## Proteome of carbon-starved versus nitrogen-starved Pseudomonas aeruginosa PA14 (1 to 169 of 509)

Pseudomonas aeruginosa UCBPP-PA14 was first starved of nitrogen for 48 hours in minimal medium with succinate. It was then moved to minimal medium with ammonium but no carbon source for a further 24 hours, and compared with the nitrogen-starved state. Carbon starvation limits both energy and building blocks, whereas nitrogen starvation mainly limits biosynthesis.

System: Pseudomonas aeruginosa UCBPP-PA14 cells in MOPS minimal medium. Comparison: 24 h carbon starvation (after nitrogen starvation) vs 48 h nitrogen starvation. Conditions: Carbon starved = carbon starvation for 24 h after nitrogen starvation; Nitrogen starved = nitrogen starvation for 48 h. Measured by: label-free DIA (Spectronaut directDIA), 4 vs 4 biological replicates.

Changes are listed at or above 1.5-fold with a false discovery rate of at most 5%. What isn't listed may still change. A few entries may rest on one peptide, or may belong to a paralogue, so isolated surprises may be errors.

Of 4285 proteins compared, 190 were higher and 319 lower in “Carbon starved” than in “Nitrogen starved”.

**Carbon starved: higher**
* PA14_26060 – Uncharacterized protein [A0A0H2ZD31] | 120×, 4/4 agree, q=0.0004
* PA14_52910 – MaoC_dehydrat_N domain-containing protein [A0A0H2Z790] | 75×, 4/4 agree, q=3e-05
* PA14_18810 – HOASN domain-containing protein [A0A0H2ZEI2] | 63×, 4/4 agree, q=0.01
* PA14_18860 – Methyltranfer_dom domain-containing protein [A0A0H2ZD84] | 40×, 4/4 agree, q=0.0002
* PA14_39360 – Putative sigma-54 dependent transcriptional regulator [A0A0H2ZA30] | 30×, 4/4 agree, q=9e-05
* acoR – Transcriptional regulator AcoR [A0A0H2ZG34] | 29×, 4/4 agree, q=0.001
* PA14_18820 – HOASN domain-containing protein [A0A0H2ZEG1] | 23×, 4/4 agree, q=2e-05
* PA14_27120 – Uncharacterized protein [A0A0H2ZCW5] | 18×, 4/4 agree, q=0.0003
* PA14_33430 – Putative pirin-related protein [A0A0H2ZBI7] | 18×, 4/4 agree, q=6e-05
* PA14_60520 – Cation transporter [A0A0H2ZHD5] | 17×, 4/4 agree, q=0.001
* PA14_52900 – Probable acyl-CoA dehydrogenase [A0A0H2Z703] | 16×, 4/4 agree, q=3e-05
* PA14_68290 – Probable C4-dicarboxylate transporter [A0A0H2ZIY6] | 13×, 4/4 agree, q=0.05
* PA14_49860 – Uncharacterized protein [A0A0H2Z881] | 13×, 4/4 agree, q=2e-05
* acsL – Putative acetyl-coa synthetase [A0A0H2ZEL6] | 12×, 4/4 agree, q=0.0001
* acsA – Acetyl-coenzyme A synthetase [A0A0H2Z7A9] | 9.3×, 4/4 agree, q=9e-06
* PA14_46820 – DUF899 domain-containing protein [A0A0H2Z882] | 9.1×, 4/4 agree, q=0.001
* PA14_09660 – Putative AMP-binding enzyme [A0A0H2ZF57] | 8.8×, 4/4 agree, q=0.0004
* PA14_49910 – Magnesium transporter [A0A0H2Z877] | 7×, 4/4 agree, q=2e-06
* yjcG – Putative sodium/proline:solute symporter [A0A0H2ZDP6] | 6.2×, 4/4 agree, q=3e-05
* mdcC – Malonate decarboxylase acyl carrier protein [Q02UM5] | 6.2×, 4/4 agree, q=0.0005
* PA14_68510 – Putative acyl-CoA dehydrogenase [A0A0H2ZIQ1] | 6.2×, 4/4 agree, q=0.01
* PA14_12640 – Uncharacterized protein [A0A0H2ZFM7] | 6.2×, 4/4 agree, q=0.02
* PA14_14060 – Putative long-chain-fatty-acid-CoA ligase [A0A0H2ZFC3] | 5.9×, 4/4 agree, q=4e-05
* exaA – PQQ-linked alcohol dehydrogenase [A0A0H2ZA29] | 5.4×, 4/4 agree, q=0.0004
* mdcE – Malonate decarboxylase gamma subunit [A0A0H2ZKL8] | 5.4×, 4/4 agree, q=0.001
* rpmI – Large ribosomal subunit protein bL35 [Q02NN9] | 5.3×, 4/4 agree, q=0.04
* PA14_38750 – Putative iron-containing alcohol dehydrogenase [A0A0H2ZAD0] | 5.2×, 4/4 agree, q=0.006
* PA14_53390 – DegV domain-containing protein [A0A0H2Z6U4] | 5.2×, 4/4 agree, q=0.003
* mdcD – Malonate decarboxylase beta subunit [A0A0H2ZKC6] | 5.2×, 4/4 agree, q=0.0002
* mdcA – Malonate decarboxylase alpha subunit [A0A0H2ZKD9] | 5.1×, 4/4 agree, q=3e-05
* yjcH – Putative membrane protein [A0A0H2ZDS5] | 4.7×, 4/4 agree, q=0.0005
* PA14_07060 – Metallophos domain-containing protein [A0A0H2ZLG2] | 4.6×, 4/4 agree, q=0.004
* PA14_15560 – Uncharacterized protein [A0A0H2ZF36] | 4.5×, 4/4 agree, q=0.04
* phnW – 2-aminoethylphosphonate--pyruvate transaminase [Q02JF1] | 4.4×, 4/4 agree, q=5e-05
* nirE – Uroporphyrinogen-III C-methyltransferase [A0A0H2ZL42] | 4.3×, 3/3 agree, q=0.04
* exaB – Cytochrome c550 [A0A0H2ZAF3] | 4.3×, 4/4 agree, q=0.008
* phhA – Phe-4-monooxygenase [A0A0H2Z794] | 4.3×, 4/4 agree, q=0.007
* PA14_02740 – Putative aldolase [A0A0H2ZJG4] | 4.3×, 4/4 agree, q=0.05
* PA14_24360 – Autotransporter domain-containing protein [A0A0H2ZC12] | 4.2×, 4/4 agree, q=0.04
* PA14_19920 – Dihydrolipoamide acetyltransferase component of pyruvate dehydrogenase complex [A0A0H2ZEB3] | 4.2×, 4/4 agree, q=3e-05
* rmd – Oxidoreductase Rmd [A0A0H2ZIL5] | 4×, 4/4 agree, q=9e-05
* PA14_46770 – YCII domain-containing protein [A0A0H2Z8Q9] | 3.9×, 4/4 agree, q=0.0002
* exaC – NAD+ dependent acetaldehyde dehydrogenase [A0A0H2Z939] | 3.9×, 4/4 agree, q=3e-05
* opdQ – Putative outer membrane porin [A0A0H2ZD83] | 3.8×, 4/4 agree, q=5e-05
* PA14_36650 – CBS domain-containing protein [A0A0H2ZAM4] | 3.6×, 4/4 agree, q=0.02
* PA14_21920 – Putative permease of ABC transporter [A0A0H2ZDK7] | 3.5×, 4/4 agree, q=0.03
* mdcH – Malonyl CoA-acyl carrier protein transacylase [A0A0H2ZJE9] | 3.5×, 4/4 agree, q=0.005
* queE – 7-carboxy-7-deazaguanine synthase [A0A0H2Z776] | 3.4×, 4/4 agree, q=0.008
* PA14_11810 – Putative aldehyde dehydrogenase [A0A0H2ZFS1] | 3.4×, 4/4 agree, q=0.0001
* PA14_19700 – Putative class II aldolase/adducin domain protein [A0A0H2ZEC8] | 3.4×, 4/4 agree, q=0.0007
* sutA – Transcriptional regulator SutA [A0A0H2ZJC1] | 3.3×, 4/4 agree, q=0.03
* PA14_04210 – Putative amino acid transporter [A0A0H2ZJX0] | 3.3×, 4/4 agree, q=0.03
* PA14_54240 – Uncharacterized protein [A0A0H2Z6U3] | 3.3×, 4/4 agree, q=0.0006
* PA14_03590 – Putative membrane protein [A0A0H2ZKR7] | 3.3×, 4/4 agree, q=0.003
* PA14_68490 – Putative thioesterase [A0A0H2ZIQ7] | 3.3×, 4/4 agree, q=0.0003
* PA14_28610 – Uncharacterized protein [A0A0H2ZB84] | 3.2×, 4/4 agree, q=0.01
* phnX – Phosphonoacetaldehyde hydrolase [Q02JF2] | 3.2×, 4/4 agree, q=0.0001
* PA14_67550 – Putative transcriptional regulator [A0A0H2ZIJ6] | 3.2×, 4/4 agree, q=0.03
* PA14_45850 – Inner membrane protein [A0A0H2Z8E1] | 3.1×, 4/4 agree, q=0.02
* arnD – Probable 4-deoxy-4-formamido-L-arabinose-phosphoundecaprenol deformylase ArnD [Q02R26] | 3.1×, 3/3 agree, q=0.04
* spuA – Glutamine amidotransferase [A0A0H2ZJU4] | 3.1×, 4/4 agree, q=0.0001
* PA14_22370 – Putative signal-transduction protein [A0A0H2ZDV2] | 3.1×, 4/4 agree, q=5e-05
* PA14_04220 – Putative binding protein component of ABC transporter [A0A0H2ZKV5] | 3×, 4/4 agree, q=0.0001
* PA14_19480 – DUF6316 domain-containing protein [A0A0H2ZEC7] | 3×, 4/4 agree, q=2e-05
* pqqC – Pyrroloquinoline-quinone synthase [Q02LD4] | 3×, 4/4 agree, q=0.002
* PA14_10950 – 4HBT domain-containing protein [A0A0H2ZES9] | 3×, 4/4 agree, q=0.0002
* PA14_71160 – Putative glycine betaine/L-proline ABC transporter, periplasmic substrate-binding protein [A0A0H2ZJH8] | 3×, 4/4 agree, q=0.004
* PA14_24310 – Putative BNR/Asp-box repeat protein [A0A0H2ZDD6] | 2.9×, 4/4 agree, q=0.0007
* PA14_11830 – Probable transcriptional regulator [A0A0H2ZFW7] | 2.8×, 4/4 agree, q=3e-05

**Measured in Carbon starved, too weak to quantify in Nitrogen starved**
* PA14_39240 – Heme utilization protein [A0A0H2Z915] | 4/4 replicates
* PA14_04680 – Putative phosphate acyltransferase [A0A0H2ZKY5] | 4/4 replicates
* PA14_52850 – Probable acyl-CoA lyase beta chain [A0A0H2Z796] | 4/4 replicates
* PA14_12180 – Ribosome alternative rescue factor ArfA [A0A0H2ZFG9] | 4/4 replicates

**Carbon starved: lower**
* PA14_07240 – Lipoprotein [A0A0H2ZLH2] | 96×, 2/2 agree, q=0.0002
* PA14_37410 – Methyltransferase [A0A0H2ZAM5] | 54×, 2/2 agree, q=0.0009
* fhp – Flavohemoprotein [A0A0H2ZC95] | 36×, 4/4 agree, q=0.006
* PA14_37470 – Putative flavin-dependent oxidoreductase [A0A0H2ZAM3] | 25×, 4/4 agree, q=0.0003
* PA14_32190 – Putative transcriptional regulator [A0A0H2ZBS4] | 22×, 4/4 agree, q=0.0006
* PA14_65090 – GGDEF domain-containing protein [A0A0H2ZI29] | 18×, 4/4 agree, q=0.0001
* PA14_01670 – Putative ATP-binding component of ABC transporter [A0A0H2ZJV6] | 18×, 4/4 agree, q=5e-05
* PA14_23430 – Putative heparinase [A0A0H2ZDM9] | 16×, 4/4 agree, q=0.005
* PA14_04070 – DUF523 domain-containing protein [A0A0H2ZJW0] | 15×, 4/4 agree, q=0.002
* PA14_35790 – Putative homospermidine synthase [A0A0H2ZB11] | 15×, 4/4 agree, q=9e-05
* PA14_03710 – DUF2292 domain-containing protein [A0A0H2ZK99] | 15×, 4/4 agree, q=0.002
* nirD – Assimilatory nitrite reductase small subunit [A0A0H2Z9F4] | 15×, 2/2 agree, q=0.003
* trhO – tRNA uridine(34) hydroxylase [Q02I17] | 14×, 4/4 agree, q=0.002
* rhlI – Acyl-homoserine-lactone synthase [A0A0H2ZEE6] | 14×, 4/4 agree, q=4e-05
* PA14_50810 – Probable outer membrane protein [A0A0H2Z6N3] | 13×, 3/3 agree, q=0.004
* PA14_21010 – Putative FAD-dependent monooxygenase [A0A0H2ZE06] | 13×, 4/4 agree, q=0.0008
* PA14_37550 – Putative ring-hydroxylating dioxygenase small subunit [A0A0H2ZAJ5] | 11×, 4/4 agree, q=0.0003
* PA14_56660 – Probable xenobiotic reductase B [A0A0H2ZGJ3] | 11×, 4/4 agree, q=0.001
* PA14_54050 – Methyltranfer_dom domain-containing protein [A0A0H2Z716] | 9.8×, 4/4 agree, q=0.0002
* PA14_30580 – Putative transcriptional regulator, LuxR family [A0A0H2ZC41] | 9.7×, 4/4 agree, q=0.0003
* PA14_58010 – Tetratricopeptide repeat protein [A0A0H2ZGU0] | 9.5×, 2/2 agree, q=0.01
* pobR – Putative transcriptional regulator [A0A0H2ZK41] | 9.2×, 3/3 agree, q=0.01
* PA14_59830 – DNA helicase [A0A0H2ZHH0] | 9.1×, 3/3 agree, q=0.001
* PA14_28520 – Uncharacterized protein [A0A0H2ZCJ3] | 9×, 4/4 agree, q=0.0007
* glpD – Glycerol-3-phosphate dehydrogenase [A0A0H2ZEE2] | 8.9×, 4/4 agree, q=0.002
* PA14_46600 – Putative dehydrogenase/reductase [A0A0H2Z8S2] | 8.7×, 3/3 agree, q=0.02
* PA14_39790 – Uncharacterized protein [A0A0H2ZA02] | 8.6×, 4/4 agree, q=0.007
* PA14_11170 – Class I SAM-dependent methyltransferase [A0A0H2ZFX3] | 8.5×, 2/2 agree, q=0.03
* PA14_53400 – Probable oxidoreductase [A0A0H2Z6Z9] | 8.4×, 4/4 agree, q=0.003
* PA14_01810 – 2-oxoglutarate dioxygenase (ethylene-forming) [A0A0H2ZJ83] | 8.3×, 4/4 agree, q=0.0003
* arsC – Putative glutaredoxin [A0A0H2Z8J3] | 8×, 4/4 agree, q=0.0001
* PA14_03330 – Histidinol-phosphatase [A0A0H2ZKP4] | 7.7×, 4/4 agree, q=0.04
* ynfM – Putative MFS transporter [A0A0H2ZHG1] | 7.5×, 2/2 agree, q=0.007
* rhlC – Rhamnosyltransferase 2 [A0A0H2Z832] | 7×, 4/4 agree, q=3e-06
* PA14_06230 – Putative cytosine/uracil/thiamine/allantoin permeases [A0A0H2ZKB3] | 6.7×, 4/4 agree, q=0.004
* cas1 – CRISPR-associated endonuclease Cas1 [Q02ML7] | 6.7×, 3/3 agree, q=0.01
* PA14_61870 – Dipeptidase [A0A0H2ZHY0] | 6.7×, 4/4 agree, q=5e-05
* PA14_50240 – Flagellar protein FliT [A0A0H2Z7U8] | 6.6×, 4/4 agree, q=0.0009
* PA14_37745 – Probable carbamoyl transferase [A0A0H2ZLL2] | 6.6×, 4/4 agree, q=0.003
* pvdA – L-ornithine N5-oxygenase [A0A0H2ZBF7] | 6.5×, 3/3 agree, q=0.04
* fleR – Two-component response regulator [A0A0H2Z839] | 6.3×, 3/3 agree, q=0.04
* estX – Putative esterase [A0A0H2Z9U2] | 6.3×, 3/3 agree, q=0.008
* lys – Putative lytic enzyme [A0A0H2ZLP8] | 6.2×, 3/3 agree, q=0.04
* PA14_32460 – Putative transcriptional regulator [A0A0H2ZAF2] | 6.1×, 4/4 agree, q=0.04
* rhlA – Rhamnosyltransferase chain A [A0A0H2ZE72] | 6×, 4/4 agree, q=0.05
* PA14_43430 – Putative transcriptional regulator, IclR family [A0A0H2Z9G8] | 5.9×, 4/4 agree, q=0.0001
* PA14_37520 – Uncharacterized protein [A0A0H2ZAP1] | 5.9×, 3/3 agree, q=0.01
* PA14_49480 – ABC transporter domain-containing protein [A0A0H2Z6X8] | 5.6×, 4/4 agree, q=0.002
* rhlR – Acylhomoserine lactone dependent transcriptional regulator [A0A0H2ZEG8] | 5.6×, 4/4 agree, q=3e-06
* PA14_54230 – ABC transporter substrate-binding protein [A0A0H2Z6M5] | 5.5×, 3/3 agree, q=0.02
* gbcA – Glycine betaine monooxygenase oxygenase subunit [A0A0H2ZIF3] | 5.5×, 4/4 agree, q=0.01
* PA14_19020 – Uncharacterized protein [A0A0H2ZEF1] | 5.5×, 3/3 agree, q=0.007
* tam – Trans-aconitate 2-methyltransferase [Q02N15] | 5.4×, 4/4 agree, q=0.04
* lasI – Acyl-homoserine-lactone synthase [A0A0H2Z8S3] | 5.3×, 4/4 agree, q=0.0001
* phzB2 – Phenazine biosynthesis protein PhzB 2 [Q02L47] | 5.2×, 4/4 agree, q=0.04
* rsaL – Regulatory protein RsaL [A0A0H2Z7N2] | 5.1×, 4/4 agree, q=0.008
* PA14_36200 – Putative binding protein component of ABC transporter [A0A0H2Z9N7] | 5.1×, 4/4 agree, q=0.0003
* flgH – Flagellar L-ring protein [Q02IQ0] | 5.1×, 4/4 agree, q=0.0001
* PA14_12730 – Possible isochorismatase family protein [A0A0H2ZFD8] | 5×, 3/3 agree, q=0.002
* dctA2 – C4-dicarboxylate transport protein 2 [Q02J03] | 4.9×, 4/4 agree, q=0.006
* mxaA – Putative non-ribosomal peptide synthetase [A0A0H2ZAZ7] | 4.8×, 4/4 agree, q=0.0003
* PA14_62430 – SecDF P1 head subdomain domain-containing protein [A0A0H2ZHM3] | 4.8×, 4/4 agree, q=0.0006
* PA14_28500 – Acetyl-CoA carboxylase alpha subunit [A0A0H2ZB93] | 4.8×, 4/4 agree, q=0.007
* inaA – InaA protein [A0A0H2ZGM1] | 4.7×, 4/4 agree, q=0.03
* ureF – Urease accessory protein UreF [Q02FC6] | 4.7×, 4/4 agree, q=0.03
* PA14_38050 – Uncharacterized protein [A0A0H2ZAG8] | 4.6×, 4/4 agree, q=0.0009
* PA14_16640 – Putative lipoprotein [A0A0H2ZEW4] | 4.6×, 4/4 agree, q=0.004
* catB – Muconate cycloisomerase I [A0A0H2ZBJ5] | 4.5×, 4/4 agree, q=0.008
* PA14_36560 – DUF3509 domain-containing protein [A0A0H2ZAR7] | 4.4×, 4/4 agree, q=0.03
* PA14_33160 – Uncharacterized protein PA14_33160 [Q02MN4] | 4.4×, 4/4 agree, q=0.004

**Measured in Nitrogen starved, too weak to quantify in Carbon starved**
* PA14_20980 – Putative short chain dehydrogenas [A0A0H2ZCS4] | 4/4 replicates
* nirB – Assimilatory nitrite reductase large subunit [A0A0H2Z9X8] | 4/4 replicates
* gbdR – HTH-type transcriptional regulator GbdR [A0A0H2ZIC3] | 4/4 replicates
* PA14_71260 – Putative oxidoreductase, FMN-binding [A0A0H2ZJK3] | 4/4 replicates
* nasA – Assimilatory nitrate reductase [A0A0H2Z9U7] | 4/4 replicates
* napF – Ferredoxin-type protein NapF [A0A0H2Z6Z3] | 4/4 replicates
* PA14_31450 – Uncharacterized protein [A0A0H2ZBP9] | 4/4 replicates
* PA14_67210 – Sel1 repeat family protein [A0A0H2ZIS6] | 4/4 replicates
* flhF – Flagella-associated GTP-binding protein [A0A0H2Z905] | 4/4 replicates
* PA14_16720 – Uncharacterized protein [A0A0H2ZEX1] | 4/4 replicates
* PA14_56430 – Putative transcriptional regulator [A0A0H2ZGI0] | 4/4 replicates
* PA14_41740 – DUF4124 domain-containing protein [A0A0H2Z9E2] | 4/4 replicates
* PA14_07420 – DUF4375 domain-containing protein [A0A0H2ZKI3] | 4/4 replicates
* PA14_05790 – Putative permease for cytosine/purines, uracil, thiamine, allantoin [A0A0H2ZLC8] | 4/4 replicates
* PA14_46510 – Uncharacterized protein [A0A0H2Z8N5] | 4/4 replicates
* PA14_20060 – DUF3509 domain-containing protein [A0A0H2ZDZ7] | 4/4 replicates
* PA14_68470 – Carbon storage regulator [A0A0H2ZIZ8] | 4/4 replicates
* PA14_40370 – Fanconi-associated nuclease [A0A0H2ZA21] | 4/4 replicates
* PA14_35980 – Putative acyl-CoA dehydrogenase [A0A0H2ZAZ6] | 4/4 replicates
* pqqF – Coenzyme PQQ synthesis protein F [A0A0H2ZA19] | 4/4 replicates
* PA14_46270 – DNA helicase [A0A0H2Z7K4] | 4/4 replicates
* PA14_45890 – Putative RND efflux transporter [A0A0H2Z7N5] | 4/4 replicates
* PA14_33980 – Uncharacterized protein [A0A0H2ZBE5] | 4/4 replicates
* PA14_72220 – Amino acid abc transporter substrate-binding paat family protein [A0A0H2ZJQ9] | 4/4 replicates
* mucC – Positive regulator for alginate biosynthesis MucC [A0A0H2Z6M0] | 4/4 replicates
* PA14_36060 – FAH family protein [A0A0H2ZAV8] | 4/4 replicates

Nitrogen-assimilation proteins are lower or not detected under carbon starvation: assimilatory nitrate reductase NasA, nitrite reductase NirB and NirD, and glutamine synthetase GlnA. Acetyl-CoA synthetases, acyl-CoA dehydrogenases and malonate decarboxylase subunits (MdcC, MdcD, MdcE) rise, pointing to use of alternative carbon sources. The carbon-starved cells had previously been through nitrogen starvation, so the comparison also spans the extra 24 hours in culture.